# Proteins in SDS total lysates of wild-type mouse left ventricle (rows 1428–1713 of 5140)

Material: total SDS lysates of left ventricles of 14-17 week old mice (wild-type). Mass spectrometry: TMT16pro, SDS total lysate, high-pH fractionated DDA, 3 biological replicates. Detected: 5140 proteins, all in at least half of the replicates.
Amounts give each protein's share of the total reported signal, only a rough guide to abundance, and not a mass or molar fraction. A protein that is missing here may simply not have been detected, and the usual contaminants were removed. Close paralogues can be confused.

1428. Dstn Destrin [Q9R0P5]; 64 ppm
1429. Eif2a Eukaryotic translation initiation factor 2A [Q8BJW6]; 64 ppm
1430. Prdx6 Peroxiredoxin-6 [O08709]; 64 ppm
1431. Dnaja1 DnaJ homolog subfamily A member 1 [P63037]; 64 ppm
1432. Tinagl1 Tubulointerstitial nephritis antigen-like [Q99JR5]; 64 ppm
1433. Tm9sf2 Transmembrane 9 superfamily member 2 [P58021]; 64 ppm
1434. Polr2b DNA-directed RNA polymerase II subunit RPB2 [Q8CFI7]; 64 ppm
1435. Xpnpep1 Xaa-Pro aminopeptidase 1 [Q6P1B1]; 64 ppm
1436. Csnk1a1 Casein kinase I isoform alpha [Q8BK63]; 64 ppm
1437. Phka1 Phosphorylase b kinase regulatory subunit alpha, skeletal muscle isoform [P18826]; 64 ppm
1438. Rbm20 RNA-binding protein 20 [Q3UQS8]; 64 ppm
1439. Oxsr1 Serine/threonine-protein kinase OSR1 [Q6P9R2]; 64 ppm
1440. Pdia6 Protein disulfide-isomerase A6 [Q922R8]; 64 ppm
1441. Gmps GMP synthase [glutamine-hydrolyzing] [Q3THK7]; 64 ppm
1442. Srp14 Signal recognition particle 14 kDa protein [P16254]; 64 ppm
1443. Lyn Tyrosine-protein kinase Lyn [P25911]; 63 ppm
1444. Cfhr4 Complement factor H-related 4 [E9Q8B5]; 63 ppm
1445. Tnpo1 Transportin-1 [Q8BFY9]; 63 ppm
1446. Sympk Symplekin [Q80X82]; 63 ppm
1447. Lima1 LIM domain and actin-binding protein 1 [Q9ERG0]; 63 ppm
1448. Mybbp1a Myb-binding protein 1A [Q7TPV4]; 63 ppm
1449. Pdp1 [Pyruvate dehydrogenase [acetyl-transferring]]-phosphatase 1, mitochondrial [Q3UV70]; 63 ppm
1450. Kank3 KN motif and ankyrin repeat domain-containing protein 3 [Q9Z1P7]; 63 ppm
1451. Exoc5 Exocyst complex component 5 [Q3TPX4]; 63 ppm
1452. Prob1 Proline-rich basic protein 1 [A0A087WR45]; 63 ppm
1453. Gls Glutaminase kidney isoform, mitochondrial [D3Z7P3]; 63 ppm
1454. Podxl Podocalyxin [Q9R0M4]; 63 ppm
1455. Sorbs3 Vinexin [Q9R1Z8]; 63 ppm
1456. Stt3a Dolichyl-diphosphooligosaccharide--protein glycosyltransferase subunit STT3A [P46978]; 63 ppm
1457. Xrcc1 DNA repair protein XRCC1 [Q60596]; 63 ppm
1458. Pcnt Pericentrin [P48725]; 63 ppm
1459. Oma1 Metalloendopeptidase OMA1, mitochondrial [Q9D8H7]; 63 ppm
1460. Lnpk Endoplasmic reticulum junction formation protein lunapark [Q7TQ95]; 63 ppm
1461. Bckdk Branched-chain alpha-ketoacid dehydrogenase kinase [O55028]; 62 ppm
1462. Coro1a Coronin-1A [O89053]; 62 ppm
1463. Map2k1 Dual specificity mitogen-activated protein kinase kinase 1 [P31938]; 62 ppm
1464. Mpi Mannose-6-phosphate isomerase [Q924M7]; 62 ppm
1465. Lactb Serine beta-lactamase-like protein LACTB, mitochondrial [Q9EP89]; 62 ppm
1466. Vldlr Very low-density lipoprotein receptor [P98156]; 62 ppm
1467. Setd3 Actin-histidine N-methyltransferase [Q91WC0]; 62 ppm
1468. Gpt Alanine aminotransferase 1 [Q8QZR5]; 62 ppm
1469. Prkca Protein kinase C alpha type [P20444]; 62 ppm
1470. Snx5 Sorting nexin-5 [Q9D8U8]; 62 ppm
1471. Pgm2 Phosphopentomutase [Q7TSV4]; 62 ppm
1472. Cbx3 Chromobox protein homolog 3 [P23198]; 62 ppm
1473. Cacnb2 Voltage-dependent L-type calcium channel subunit beta-2 [Q8CC27]; 62 ppm
1474. Homer2 Homer protein homolog 2 [Q9QWW1]; 62 ppm
1475. Ppp1r7 Protein phosphatase 1 regulatory subunit 7 [Q3UM45]; 61 ppm
1476. Cul2 Cullin-2 [Q9D4H8]; 61 ppm
1477. Hspe1 10 kDa heat shock protein, mitochondrial [Q64433]; 61 ppm
1478. Nars1 Asparagine--tRNA ligase, cytoplasmic [Q8BP47]; 61 ppm
1479. Camk2g Calcium/calmodulin-dependent protein kinase type II subunit gamma [Q923T9]; 61 ppm
1480. Nap1l4 Nucleosome assembly protein 1-like 4 [Q78ZA7]; 61 ppm
1481. Eif4a1 Eukaryotic initiation factor 4A-I [P60843]; 61 ppm
1482. Fdxr NADPH:adrenodoxin oxidoreductase, mitochondrial [Q61578]; 61 ppm
1483. Zfr Zinc finger RNA-binding protein [O88532]; 61 ppm
1484. Ppp5c Serine/threonine-protein phosphatase 5 [Q60676]; 61 ppm
1485. Dock1 Dedicator of cytokinesis protein 1 [Q8BUR4]; 61 ppm
1486. Aldh9a1 4-trimethylaminobutyraldehyde dehydrogenase [Q9JLJ2]; 61 ppm
1487. Ivns1abp Influenza virus NS1A-binding protein homolog [Q920Q8]; 61 ppm
1488. Mark2 Serine/threonine-protein kinase MARK2 [Q05512]; 61 ppm
1489. Akt1 RAC-alpha serine/threonine-protein kinase [P31750]; 61 ppm
1490. Hrg Histidine-rich glycoprotein [Q9ESB3]; 61 ppm
1491. Otub1 Ubiquitin thioesterase OTUB1 [Q7TQI3]; 61 ppm
1492. Pepd Xaa-Pro dipeptidase [Q11136]; 61 ppm
1493. Txnl1 Thioredoxin-like protein 1 [Q8CDN6]; 61 ppm
1494. Ptgfrn Prostaglandin F2 receptor negative regulator [Q9WV91]; 61 ppm
1495. Nudt12 NAD-capped RNA hydrolase NUDT12 [Q9DCN1]; 60 ppm
1496. Homer1 Homer protein homolog 1 [Q9Z2Y3]; 60 ppm
1497. Dnpep Aspartyl aminopeptidase [Q9Z2W0]; 60 ppm
1498. Prkag1 5'-AMP-activated protein kinase subunit gamma-1 [O54950]; 60 ppm
1499. Ppp2r5d Serine/threonine-protein phosphatase 2A 56 kDa regulatory subunit [Q7TNL5]; 60 ppm
1500. Mpp7 MAGUK p55 subfamily member 7 [Q8BVD5]; 60 ppm
1501. Vps36 Vacuolar protein-sorting-associated protein 36 [Q91XD6]; 60 ppm
1502. Pbxip1 Pre-B-cell leukemia transcription factor-interacting protein 1 [Q3TVI8]; 60 ppm
1503. Lipe Hormone-sensitive lipase [P54310]; 60 ppm
1504. P4ha1 Prolyl 4-hydroxylase subunit alpha-1 [Q60715]; 60 ppm
1505. Rars2 Probable arginine--tRNA ligase, mitochondrial [Q3U186]; 60 ppm
1506. Rab21 Ras-related protein Rab-21 [P35282]; 60 ppm
1507. Gna11 Guanine nucleotide-binding protein subunit alpha-11 [P21278]; 60 ppm
1508. Lrba Lipopolysaccharide-responsive and beige-like anchor protein [Q9ESE1]; 60 ppm
1509. Golga5 Golgin subfamily A member 5 [Q9QYE6]; 60 ppm
1510. Gpcpd1 Glycerophosphocholine phosphodiesterase GPCPD1 [Q8C0L9]; 59 ppm
1511. Srpra Signal recognition particle receptor subunit alpha [Q9DBG7]; 59 ppm
1512. Hsd17b11 Estradiol 17-beta-dehydrogenase 11 [Q9EQ06]; 59 ppm
1513. Sirt5 NAD-dependent protein deacylase sirtuin-5, mitochondrial [Q8K2C6]; 59 ppm
1514. Htatip2 Protein HTATIP2 [Q9Z2G9]; 59 ppm
1515. Swap70 Switch-associated protein 70 [Q6A028]; 59 ppm
1516. Actr2 Actin-related protein 2 [P61161]; 59 ppm
1517. Adsl Adenylosuccinate lyase [P54822]; 59 ppm
1518. Mtnd4 NADH-ubiquinone oxidoreductase chain 4 [P03911]; 59 ppm
1519. Igha Immunoglobulin heavy constant alpha [A0A0A6YXW6]; 59 ppm
1520. Srsf6 Serine/arginine-rich splicing factor 6 [Q3TWW8]; 59 ppm
1521. Ppid Peptidyl-prolyl cis-trans isomerase D [Q9CR16]; 59 ppm
1522. Fv1 Friend virus susceptibility protein 1 [P70213]; 59 ppm
1523. Sart3 Spliceosome associated factor 3, U4/U6 recycling protein [Q9JLI8]; 59 ppm
1524. Cnot1 CCR4-NOT transcription complex subunit 1 [Q6ZQ08]; 59 ppm
1525. Plod1 Procollagen-lysine,2-oxoglutarate 5-dioxygenase 1 [Q9R0E2]; 59 ppm
1526. Hmbs Porphobilinogen deaminase [P22907]; 59 ppm
1527. Hagh Hydroxyacylglutathione hydrolase, mitochondrial [Q99KB8]; 59 ppm
1528. Plin5 Perilipin-5 [Q8BVZ1]; 59 ppm
1529. Ndufb6 NADH dehydrogenase [ubiquinone] 1 beta subcomplex subunit 6 [Q3UIU2]; 59 ppm
1530. Cd151 CD151 antigen [O35566]; 59 ppm
1531. Lmcd1 LIM and cysteine-rich domains protein 1 [Q8VEE1]; 58 ppm
1532. Eif1ax Eukaryotic translation initiation factor 1A, X-chromosomal [Q8BMJ3]; 58 ppm
1533. Echdc1 Ethylmalonyl-CoA decarboxylase [Q9D9V3]; 58 ppm
1534. Rps20 Small ribosomal subunit protein uS10 [P60867]; 58 ppm
1535. Fbp2 Fructose-1,6-bisphosphatase isozyme 2 [P70695]; 58 ppm
1536. Gripap1 GRIP1-associated protein 1 [Q8VD04]; 58 ppm
1537. Mlip Muscular LMNA-interacting protein [Q5FW52]; 58 ppm
1538. Rab5a Ras-related protein Rab-5A [Q9CQD1]; 58 ppm
1539. Cars2 Probable cysteine--tRNA ligase, mitochondrial [Q8BYM8]; 58 ppm
1540. Rpl37 Large ribosomal subunit protein eL37 [Q9D823]; 58 ppm
1541. Stk38l Serine/threonine-protein kinase 38-like [Q7TSE6]; 58 ppm
1542. Sod1 Superoxide dismutase [Cu-Zn] [P08228]; 58 ppm
1543. Fkbp9 Peptidyl-prolyl cis-trans isomerase FKBP9 [Q9Z247]; 58 ppm
1544. Sars1 Serine--tRNA ligase, cytoplasmic [P26638]; 58 ppm
1545. Phpt1 14 kDa phosphohistidine phosphatase [Q9DAK9]; 58 ppm
1546. Gclm Glutamate--cysteine ligase regulatory subunit [O09172]; 58 ppm
1547. Gsto1 Glutathione S-transferase omega-1 [O09131]; 58 ppm
1548. Bckdhb 2-oxoisovalerate dehydrogenase subunit beta, mitochondrial [Q6P3A8]; 58 ppm
1549. Sec62 Translocation protein SEC62 [Q8BU14]; 58 ppm
1550. Sec13 Protein SEC13 homolog [Q9D1M0]; 58 ppm
1551. P06330 Ig heavy chain V region AC38 205.12; 57 ppm
1552. Ppp2r3a 3222402P14Rik protein [B2RXC8]; 57 ppm
1553. Impa1 Inositol monophosphatase 1 [O55023]; 57 ppm
1554. Tmem43 Transmembrane protein 43 [Q9DBS1]; 57 ppm
1555. Map2k3 Dual specificity mitogen-activated protein kinase kinase 3 [O09110]; 57 ppm
1556. Rnpep Aminopeptidase B [Q8VCT3]; 57 ppm
1557. Akap6 A kinase (PRKA) anchor protein 6 [E9Q9K8]; 57 ppm
1558. Abcd1 ATP-binding cassette sub-family D member 1 [P48410]; 57 ppm
1559. Rhot2 Mitochondrial Rho GTPase 2 [Q8JZN7]; 57 ppm
1560. Vps18 Vacuolar protein sorting-associated protein 18 homolog [Q8R307]; 57 ppm
1561. Rbp4 Retinol-binding protein 4 [Q00724]; 57 ppm
1562. Preb Guanine nucleotide-exchange factor SEC12 [Q9WUQ2]; 57 ppm
1563. Tmx2 Thioredoxin-related transmembrane protein 2 [Q9D710]; 57 ppm
1564. Tspan7 Tetraspanin-7 [Q62283]; 57 ppm
1565. Lims2 LIM and senescent cell antigen-like-containing domain protein 2 [Q91XD2]; 57 ppm
1566. Efr3a Protein EFR3 homolog A [Q8BG67]; 57 ppm
1567. Alpl Alkaline phosphatase, tissue-nonspecific isozyme [P09242]; 57 ppm
1568. Pelo Protein pelota homolog [Q80X73]; 57 ppm
1569. Cpa3 Mast cell carboxypeptidase A [P15089]; 57 ppm
1570. Srsf7 Serine/arginine-rich splicing factor 7 [Q8BL97]; 57 ppm
1571. Trappc8 Trafficking protein particle complex 8 [A0A286YCX6]; 57 ppm
1572. Atp6v1c1 V-type proton ATPase subunit C 1 [Q9Z1G3]; 57 ppm
1573. Chmp2b Charged multivesicular body protein 2b [Q8BJF9]; 57 ppm
1574. Exoc7 Exocyst complex component 7 [O35250]; 57 ppm
1575. Hspb7 Heat shock protein beta-7 [P35385]; 56 ppm
1576. Pfkfb2 6-phosphofructo-2-kinase/fructose-2,6-bisphosphatase 2 [P70265]; 56 ppm
1577. Nes Nestin [Q6P5H2]; 56 ppm
1578. Atl2 Atlastin-2 [Q6PA06]; 56 ppm
1579. Scarb2 Lysosome membrane protein 2 [O35114]; 56 ppm
1580. Abhd12 Lysophosphatidylserine lipase ABHD12 [Q99LR1]; 56 ppm
1581. Itga5 Integrin alpha-5 [P11688]; 56 ppm
1582. Slc2a4 Solute carrier family 2, facilitated glucose transporter member 4 [P14142]; 56 ppm
1583. Trak1 Trafficking kinesin-binding protein 1 [Q6PD31]; 56 ppm
1584. Dnajb11 DnaJ homolog subfamily B member 11 [Q99KV1]; 56 ppm
1585. Ndufv2 NADH dehydrogenase [ubiquinone] flavoprotein 2, mitochondrial [Q9D6J6]; 56 ppm
1586. Esyt2 Extended synaptotagmin-2 [Q3TZZ7]; 56 ppm
1587. Lpin1 Phosphatidate phosphatase LPIN1 [Q91ZP3]; 56 ppm
1588. Dnajc7 DnaJ homolog subfamily C member 7 [Q9QYI3]; 56 ppm
1589. Ttc7b Tetratricopeptide repeat protein 7B [E9Q6P5]; 56 ppm
1590. Popdc1 Popeye domain-containing protein 1 [Q9ES83]; 56 ppm
1591. Ccdc22 Coiled-coil domain-containing protein 22 [Q9JIG7]; 56 ppm
1592. Ppm1b Protein phosphatase 1B [P36993]; 56 ppm
1593. Rtn3 Reticulon-3 [Q9ES97]; 56 ppm
1594. Tmed10 Transmembrane emp24 domain-containing protein 10 [Q9D1D4]; 56 ppm
1595. Ap1m1 AP-1 complex subunit mu-1 [P35585]; 56 ppm
1596. Uaca Uveal autoantigen with coiled-coil domains and ankyrin repeats [Q8CGB3]; 56 ppm
1597. Gucy1b1 Guanylate cyclase soluble subunit beta-1 [O54865]; 56 ppm
1598. Bcs1l Mitochondrial chaperone BCS1 [Q9CZP5]; 56 ppm
1599. Qsox1 Sulfhydryl oxidase 1 [Q8BND5]; 56 ppm
1600. H2bc26 Histone H2B type 3-B [Q8CGP0]; 55 ppm
1601. Rpl38 Large ribosomal subunit protein eL38 [Q9JJI8]; 55 ppm
1602. Mapkapk2 MAP kinase-activated protein kinase 2 [P49138]; 55 ppm
1603. Ndufa13 NADH dehydrogenase [ubiquinone] 1 alpha subcomplex subunit 13 [Q9ERS2]; 55 ppm
1604. Ipo7 Importin-7 [Q9EPL8]; 55 ppm
1605. Stxbp1 Syntaxin-binding protein 1 [O08599]; 55 ppm
1606. Myl6 Myosin light polypeptide 6 [Q60605]; 55 ppm
1607. Yme1l1 ATP-dependent zinc metalloprotease YME1L1 [O88967]; 55 ppm
1608. Nbeal1 Neurobeachin-like 1 [E9PYP2]; 55 ppm
1609. Ppp1ca Serine/threonine-protein phosphatase PP1-alpha catalytic subunit [P62137]; 55 ppm
1610. Eif2b3 Eukaryotic translation initiation factor 2B, subunit 3 [B1AUN2]; 55 ppm
1611. Nbas Neuroblastoma-amplified sequence [E9Q411]; 55 ppm
1612. Aox1 Aldehyde oxidase 1 [O54754]; 55 ppm
1613. Pgm3 Phosphoacetylglucosamine mutase [Q9CYR6]; 55 ppm
1614. Chordc1 Cysteine and histidine-rich domain-containing protein 1 [Q9D1P4]; 55 ppm
1615. Rptor Regulatory-associated protein of mTOR [Q8K4Q0]; 55 ppm
1616. Ilf2 Interleukin enhancer-binding factor 2 [Q9CXY6]; 55 ppm
1617. Drg2 Developmentally-regulated GTP-binding protein 2 [Q9QXB9]; 55 ppm
1618. Rabggta Geranylgeranyl transferase type-2 subunit alpha [Q9JHK4]; 55 ppm
1619. Gbf1 Golgi-specific brefeldin A-resistance guanine nucleotide exchange factor 1 [Q6DFZ1]; 55 ppm
1620. Psma2 Proteasome subunit alpha type-2 [P49722]; 55 ppm
1621. Arvcf Splicing regulator ARVCF [P98203]; 55 ppm
1622. Mical1 [F-actin]-monooxygenase MICAL1 [Q8VDP3]; 55 ppm
1623. Inpp1 Inositol polyphosphate 1-phosphatase [P49442]; 55 ppm
1624. Ppm1k Protein phosphatase Mn(2+)-dependent 1K [Q8BXN7]; 54 ppm
1625. Mterf2 Transcription termination factor 2, mitochondrial [Q8BKY8]; 54 ppm
1626. Prpf40a Pre-mRNA-processing factor 40 homolog A [Q9R1C7]; 54 ppm
1627. Erap1 Endoplasmic reticulum aminopeptidase 1 [Q9EQH2]; 54 ppm
1628. Pacs1 Phosphofurin acidic cluster sorting protein 1 [Q8K212]; 54 ppm
1629. Srp54 Signal recognition particle subunit SRP54 [P14576]; 54 ppm
1630. Cyb5r1 NADH-cytochrome b5 reductase 1 [Q9DB73]; 54 ppm
1631. P03987 Ig gamma-3 chain C region; 54 ppm
1632. H2az1 Histone H2A.Z [P0C0S6]; 54 ppm
1633. Hsd17b8 (3R)-3-hydroxyacyl-CoA dehydrogenase [P50171]; 54 ppm
1634. Hccs Holocytochrome c-type synthase [P53702]; 54 ppm
1635. Cryz Quinone oxidoreductase [P47199]; 54 ppm
1636. Cops2 COP9 signalosome complex subunit 2 [P61202]; 54 ppm
1637. Glrx3 Glutaredoxin-3 [Q9CQM9]; 54 ppm
1638. Ctps1 CTP synthase 1 [P70698]; 54 ppm
1639. Eps15l1 Epidermal growth factor receptor substrate 15-like 1 [Q60902]; 54 ppm
1640. Pds5a Sister chromatid cohesion protein PDS5 homolog A [Q6A026]; 54 ppm
1641. Mta2 Metastasis-associated protein MTA2 [Q9R190]; 54 ppm
1642. Nae1 NEDD8-activating enzyme E1 regulatory subunit [Q8VBW6]; 54 ppm
1643. Naa25 N-alpha-acetyltransferase 25, NatB auxiliary subunit [Q8BWZ3]; 53 ppm
1644. Ap3m1 AP-3 complex subunit mu-1 [Q9JKC8]; 53 ppm
1645. Vapa Vesicle-associated membrane protein-associated protein A [Q9WV55]; 53 ppm
1646. Qdpr Dihydropteridine reductase [Q8BVI4]; 53 ppm
1647. Psme1 Proteasome activator complex subunit 1 [P97371]; 53 ppm
1648. Tmppe Transmembrane protein with metallophosphoesterase domain [D3Z286]; 53 ppm
1649. Tmem109 Voltage-gated monoatomic cation channel TMEM109 [Q3UBX0]; 53 ppm
1650. Tmx4 Thioredoxin-related transmembrane protein 4 [Q8C0L0]; 53 ppm
1651. Cyp2f2 Cytochrome P450 2F2 [P33267]; 53 ppm
1652. Vat1 Synaptic vesicle membrane protein VAT-1 homolog [Q62465]; 53 ppm
1653. Itih3 Inter-alpha-trypsin inhibitor heavy chain H3 [Q61704]; 53 ppm
1654. Tmlhe Trimethyllysine dioxygenase, mitochondrial [Q91ZE0]; 53 ppm
1655. Tsfm Elongation factor Ts, mitochondrial [Q9CZR8]; 53 ppm
1656. Gss Glutathione synthetase [P51855]; 53 ppm
1657. Rpl27a Large ribosomal subunit protein uL15 [P14115]; 53 ppm
1658. Nos3 Nitric oxide synthase 3 [P70313]; 53 ppm
1659. Klc4 Kinesin light chain 4 [Q9DBS5]; 53 ppm
1660. Fbl rRNA 2'-O-methyltransferase fibrillarin [P35550]; 53 ppm
1661. Mrps34 Small ribosomal subunit protein mS34 [Q9JIK9]; 53 ppm
1662. Pfkl ATP-dependent 6-phosphofructokinase, liver type [P12382]; 53 ppm
1663. Naalad2 N-acetylated-alpha-linked acidic dipeptidase 2 [Q9CZR2]; 53 ppm
1664. Supt16h FACT complex subunit SPT16 [Q920B9]; 52 ppm
1665. Bphl Serine hydrolase BPHL [Q8R164]; 52 ppm
1666. Adck1 AarF domain-containing protein kinase 1 [Q9D0L4]; 52 ppm
1667. Abcf3 ATP-binding cassette sub-family F member 3 [Q8K268]; 52 ppm
1668. Ranbp1 Ran-specific GTPase-activating protein [P34022]; 52 ppm
1669. Mical3 [F-actin]-monooxygenase MICAL3 [Q8CJ19]; 52 ppm
1670. Add3 Gamma-adducin [Q9QYB5]; 52 ppm
1671. Usp4 Ubiquitin carboxyl-terminal hydrolase 4 [P35123]; 52 ppm
1672. Serping1 Plasma protease C1 inhibitor [P97290]; 52 ppm
1673. Acp6 Lysophosphatidic acid phosphatase type 6 [Q8BP40]; 52 ppm
1674. Carm1 Histone-arginine methyltransferase CARM1 [Q9WVG6]; 52 ppm
1675. Acyp2 Acylphosphatase-2 [P56375]; 51 ppm
1676. Septin8 Septin-8 [Q8CHH9]; 51 ppm
1677. Chd4 Chromodomain-helicase-DNA-binding protein 4 [Q6PDQ2]; 51 ppm
1678. Apoo MICOS complex subunit Mic26 [Q9DCZ4]; 51 ppm
1679. Slc44a2 Choline transporter-like protein 2 [Q8BY89]; 51 ppm
1680. Ptpn23 Tyrosine-protein phosphatase non-receptor type 23 [Q6PB44]; 51 ppm
1681. Usp28 Ubiquitin carboxyl-terminal hydrolase 28 [Q5I043]; 51 ppm
1682. Vps26a Vacuolar protein sorting-associated protein 26A [P40336]; 51 ppm
1683. Nhlrc2 NHL repeat-containing protein 2 [Q8BZW8]; 51 ppm
1684. Nup155 Nuclear pore complex protein Nup155 [Q99P88]; 51 ppm
1685. Arpc1b Actin-related protein 2/3 complex subunit 1B [Q9WV32]; 51 ppm
1686. Lrrc47 Leucine-rich repeat-containing protein 47 [Q505F5]; 51 ppm
1687. Pcyt2 Ethanolamine-phosphate cytidylyltransferase [Q922E4]; 51 ppm
1688. Eif4a3 Eukaryotic initiation factor 4A-III [Q91VC3]; 51 ppm
1689. Diaph1 Protein diaphanous homolog 1 [O08808]; 51 ppm
1690. Prkcd Protein kinase C delta type [P28867]; 51 ppm
1691. Plcb3 1-phosphatidylinositol 4,5-bisphosphate phosphodiesterase beta-3 [P51432]; 51 ppm
1692. Fsd2 Fibronectin type III and SPRY domain-containing protein 2 [Q8BZ52]; 51 ppm
1693. Asah1 Acid ceramidase [Q9WV54]; 51 ppm
1694. Mrpl13 Large ribosomal subunit protein uL13m [Q9D1P0]; 51 ppm
1695. Tmem11 Transmembrane protein 11, mitochondrial [Q8BK08]; 51 ppm
1696. Ubxn4 UBX domain-containing protein 4 [Q8VCH8]; 51 ppm
1697. Dhrs1 Dehydrogenase/reductase SDR family member 1 [Q99L04]; 51 ppm
1698. Csnk2a1 Casein kinase II subunit alpha [Q60737]; 51 ppm
1699. Dcaf6 DDB1- and CUL4-associated factor 6 [Q9DC22]; 51 ppm
1700. Eif3e Eukaryotic translation initiation factor 3 subunit E [P60229]; 50 ppm
1701. Impdh2 Inosine-5'-monophosphate dehydrogenase 2 [P24547]; 50 ppm
1702. Hnrnpf Heterogeneous nuclear ribonucleoprotein F [Q9Z2X1]; 50 ppm
1703. Entpd1 Ectonucleoside triphosphate diphosphohydrolase 1 [P55772]; 50 ppm
1704. Syk Tyrosine-protein kinase SYK [P48025]; 50 ppm
1705. Asb2 Ankyrin repeat and SOCS box protein 2 [Q8K0L0]; 50 ppm
1706. Fus RNA-binding protein FUS [P56959]; 50 ppm
1707. Htatsf1 17S U2 SnRNP complex component HTATSF1 [Q8BGC0]; 50 ppm
1708. Pde2a cGMP-dependent 3',5'-cyclic phosphodiesterase [Q922S4]; 50 ppm
1709. Sntb2 Beta-2-syntrophin [Q61235]; 50 ppm
1710. Ak4 Adenylate kinase 4, mitochondrial [Q9WUR9]; 50 ppm
1711. Sun1 SUN domain-containing protein 1 [Q9D666]; 49 ppm
1712. Septin11 Septin-11 [Q8C1B7]; 49 ppm
1713. Uba2 SUMO-activating enzyme subunit 2 [Q9Z1F9]; 49 ppm